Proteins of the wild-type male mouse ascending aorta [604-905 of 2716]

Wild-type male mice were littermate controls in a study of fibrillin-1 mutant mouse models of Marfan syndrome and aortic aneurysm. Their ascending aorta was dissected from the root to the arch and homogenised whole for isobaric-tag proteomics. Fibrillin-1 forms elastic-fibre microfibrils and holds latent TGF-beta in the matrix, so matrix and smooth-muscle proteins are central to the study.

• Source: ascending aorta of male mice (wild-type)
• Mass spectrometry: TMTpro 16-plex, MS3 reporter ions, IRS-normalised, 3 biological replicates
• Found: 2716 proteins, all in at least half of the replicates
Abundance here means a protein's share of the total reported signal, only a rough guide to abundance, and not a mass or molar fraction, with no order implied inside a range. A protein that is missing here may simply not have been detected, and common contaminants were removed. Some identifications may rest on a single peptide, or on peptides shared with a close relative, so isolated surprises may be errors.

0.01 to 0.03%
• Abat [P61922]
• Abce1 [P61222]
• Acadsb [Q9DBL1]
• Acap3 [Q6NXL5]
• Aco1 [P28271]
• Adh5 [P28474]
• Adk [P55264]
• Afg3l2 [Q8JZQ2]
• Ago2 [Q8CJG0]
• Agrn [A2ASQ1]
• Ahcyl1 [Q80SW1]
• Aimp1 [P31230]
• Akr1a1 [Q9JII6]
• Aldh3a2 [P47740]
• Aldh4a1 [Q8CHT0]
• Ap1b1 [O35643]
• Ap2a2 [P17427]
• Ap2s1 [P62743]
• Apoa1 [Q00623]
• Apoa4 [P06728]
• Aqp1 [Q02013]
• Arf4 [P61750]
• Arf6 [P62331]
• Arpc3 [Q9JM76]
• Atic [Q9CWJ9]
• Atp2a3 [Q64518]
• Atp5f1e [P56382]
• Atp5mg [Q9CPQ8]
• Bag3 [Q9JLV1]
• Bcat2 [O35855]
• Camk2g [Q923T9]
• Capn1 [O35350]
• Capns1 [O88456]
• Capza1 [P47753]
• Cav2 [Q9WVC3]
• Cavin2 [Q63918]
• Ccn2 [P29268]
• Cd200 [O54901]
• Cd36 [Q08857]
• Cd47 [Q61735]
• Cd81 [P35762]
• Cdc37 [Q61081]
• Chchd3 [Q9CRB9]
• Chmp4b [Q9D8B3]
• Chmp5 [Q9D7S9]
• Ckap5 [A2AGT5]
• Cltb [Q6IRU5]
• Cndp2 [Q9D1A2]
• Col12a1 [Q60847]
• Col2a1 [P28481]
• Comt [O88587]
• Cops2 [P61202]
• Coro1b [Q9WUM3]
• Cox6b1 [P56391]
• Cpe [Q00493]
• Cpne3 [Q8BT60]
• Crat [P47934]
• Crip1 [P63254]
• Csad [Q9DBE0]
• Cttn [Q60598]
• Cycs [P62897]
• Dbt [P53395]
• Dctn1 [O08788]
• Dctn2 [Q99KJ8]
• Dhrs4 [Q99LB2]
• Dhrs7 [Q9CXR1]
• Dhx15 [O35286]
• Dhx9 [O70133]
• Dnaja1 [P63037]
• Dnaja2 [Q9QYJ0]
• Dnm1l [Q8K1M6]
• Dnm2 [P39054]
• Dpp3 [Q99KK7]
• Dst [Q91ZU6]
• Dusp3 [Q9D7X3]
• Dync1i2 [O88487]
• Dynll1 [P63168]
• Eci2 [Q9WUR2]
• Eef1b [O70251]
• Eef1d [P57776]
• Efemp2 [Q9WVJ9]
• Ehd1 [Q9WVK4]
• Eif2s1 [Q6ZWX6]
• Eif2s3x [Q9Z0N1]
• Eif3a [P23116]
• Eif3b [Q8JZQ9]
• Eif3c [Q8R1B4]
• Eif4a1 [P60843]
• Eif4a2 [P10630]
• Eif4a3 [Q91VC3]
• Epb41l2 [O70318]
• Erlin2 [Q8BFZ9]
• Erp44 [Q9D1Q6]
• Esd [Q9R0P3]
• Fkbp4 [P30416]
• Fkbp9 [Q9Z247]
• Flnb [Q80X90]
• Flot1 [O08917]
• Flot2 [Q60634]
• Fmo1 [P50285]
• Fmod [P50608]
• G6pdx [Q00612]
• Gart [Q64737]
• Gc [P21614]
• Gcn1 [E9PVA8]
• Gk [Q64516]
• Gm17087 [V9GXQ2]
• Gnb1 [P62874]
• Gnb2 [P62880]
• Grb2 [Q60631]
• Gspt1 [Q8R050]
• Gstk1 [Q9DCM2]
• H1-4 [P43274]
• Hars1 [Q61035]
• Hdgfl3 [Q9JMG7]
• Hnrnpc [Q9Z204]
• Hnrnpd [Q60668]
• Hnrnpr [Q8VHM5]
• Hpx [Q91X72]
• Hsd17b11 [Q9EQ06]
• Hsd17b12 [O70503]
• Hsd17b4 [P51660]
• Hspb6 [Q5EBG6]
• Idh3g [P70404]
• Ighg2c [F6TQW2]
• Ilf3 [Q9Z1X4]
• Irag1 [Q9WUX5]
• Itga1 [Q3V3R4]
• Itga3 [Q62470]
• Itga9 [B8JK39]
• Itgb5 [O70309]
• Itih4 [A6X935]
• Jup [Q02257]
• Klc1 [O88447]
• Ktn1 [Q61595]
• Lamp1 [P11438]
• Lap3 [Q9CPY7]
• Lasp1 [Q61792]
• Letm1 [Q9Z2I0]
• Lnpep [Q8C129]
• Lonp1 [Q8CGK3]
• Lrpprc [Q6PB66]
• Lrrc59 [Q922Q8]
• Macf1 [Q9QXZ0]
• Macroh2a2 [Q8CCK0]
• Map1a [Q9QYR6]
• Mccc1 [Q99MR8]
• Mcpt4 [P21812]
• Mfap5 [Q9QZJ6]
• Mical1 [Q8VDP3]
• Mlec [Q6ZQI3]
• Mpc2 [Q9D023]
• Mpp1 [P70290]
• Mrc1 [Q61830]
• Mtco2 [P00405]
• Mtdh [Q80WJ7]
• Mug1 [P28665]
• Myl12b [Q3THE2]
• Naxd [Q9CZ42]
• Ndufa10 [Q99LC3]
• Ndufa13 [Q9ERS2]
• Ndufa7 [Q9Z1P6]
• Ndufa8 [Q9DCJ5]
• Ndufb10 [Q9DCS9]
• Ndufs3 [Q9DCT2]
• Nexn [Q7TPW1]
• Npepps [Q11011]
• Npm1 [Q61937]
• Nptn [P97300]
• Nqo1 [Q64669]
• Ntn1 [O09118]
• Numa1 [E9Q7G0]
• Ola1 [Q9CZ30]
• Opa1 [P58281]
• Pafah1b1 [P63005]
• Palld [Q9ET54]
• Pbxip1 [Q3TVI8]
• Pc [Q05920]
• Pcbp2 [Q61990]
• Pccb [Q99MN9]
• Pck2 [Q8BH04]
• Pde5a [Q8CG03]
• Pdia6 [Q922R8]
• Pdp1 [Q3UV70]
• Pebp1 [P70296]
• Pgm1 [Q9D0F9]
• Pi15 [Q8BS03]
• Picalm [Q7M6Y3]
• Pik3r3 [Q64143]
• Pitrm1 [Q8K411]
• Plin1 [Q8CGN5]
• Plxnb2 [B2RXS4]
• Ppp2ca [P63330]
• Prdx3 [P20108]
• Prdx4 [O08807]
• Prkar1a [Q9DBC7]
• Prkcsh [O08795]
• Prpf8 [Q99PV0]
• Psma3 [O70435]
• Psmc1 [P62192]
• Psmc2 [P46471]
• Psmc5 [P62196]
• Psmd11 [Q8BG32]
• Psmd12 [Q9D8W5]
• Psmd3 [P14685]
• Psmd4 [O35226]
• Psmd6 [Q99JI4]
• Psme1 [P97371]
• Ptges3 [Q9R0Q7]
• Purb [O35295]
• Rab1a [P62821]
• Rab1b [Q9D1G1]
• Ralb [Q9JIW9]
• Rap1a [P62835]
• Rars1 [Q9D0I9]
• Rbmxl1 [Q91VM5]
• Rcn3 [Q8BH97]
• Reep5 [Q60870]
• Rer1 [Q9CQU3]
• Rhoa [Q9QUI0]
• Rnh1 [Q91VI7]
• Rpl10 [Q6ZWV3]
• Rpl11 [Q9CXW4]
• Rpl13 [P47963]
• Rpl15 [Q9CZM2]
• Rpl17 [Q9CPR4]
• Rpl19 [P84099]
• Rpl21 [O09167]
• Rpl26 [P61255]
• Rpl27 [P61358]
• Rpl29 [P47915]
• Rpl30 [P62889]
• Rpl32 [P62911]
• Rpl34 [Q9D1R9]
• Rpl8 [P62918]
• Rpl9 [P51410]
• Rps12 [P63323]
• Rps15a [P62245]
• Rps18 [P62270]
• Rps20 [P60867]
• Rpsa [P14206]
• Rtn3 [Q9ES97]
• Ruvbl1 [P60122]
• S100a11 [P50543]
• Samm50 [Q8BGH2]
• Sars1 [P26638]
• Scarb2 [O35114]
• Scube3 [Q66PY1]
• Sec24d [Q6NXL1]
• Selenbp1 [P17563]
• Septin9 [Q80UG5]
• Serpina1b [P22599]
• Serpinb6b [O08804]
• Serpinb9 [O08797]
• Serpinf1 [P97298]
• Sf3b1 [Q99NB9]
• Sf3b3 [Q921M3]
• Sfpq [Q8VIJ6]
• Slc25a20 [Q9Z2Z6]
• Slc25a24 [Q8BMD8]
• Smc1a [Q9CU62]
• Smc3 [Q9CW03]
• Snrnp200 [Q6P4T2]
• Snrpd2 [P62317]
• Snta1 [Q61234]
• Snx18 [Q91ZR2]
• Snx9 [Q91VH2]
• Sost [Q99P68]
• Spr [Q64105]
• Srpx2 [Q8R054]
• Ssb [P32067]
• Stat3 [P42227]
• Strap [Q9Z1Z2]
• Stxbp1 [O08599]
• Sun1 [Q9D666]
• Susd2 [Q9DBX3]
• Syncrip [Q7TMK9]
• Sypl1 [O09117]
• Tardbp [Q921F2]
• Tars1 [Q9D0R2]
• Tjp2 [Q9Z0U1]
• Tmed2 [Q9R0Q3]
• Tomm70 [Q9CZW5]
• Tpm4 [Q6IRU2]
• Tpt1 [P63028]
• Trap1 [Q9CQN1]
• Tubb2a [Q7TMM9]
• Tubb4a [Q9D6F9]
• Tubb4b [P68372]
• Twf1 [Q91YR1]
• Ube2v1 [Q9CZY3]
• Ucp1 [P12242]
• Upf1 [Q9EPU0]
• Uqcrb [Q9D855]
• Uso1 [Q9Z1Z0]
• Usp5 [P56399]
• Vars1 [Q9Z1Q9]
• Xirp1 [O70373]
• Yars1 [Q91WQ3]
• Ywhab [Q9CQV8]
• Ywhaq [P68254]
• Zmpste24 [Q80W54]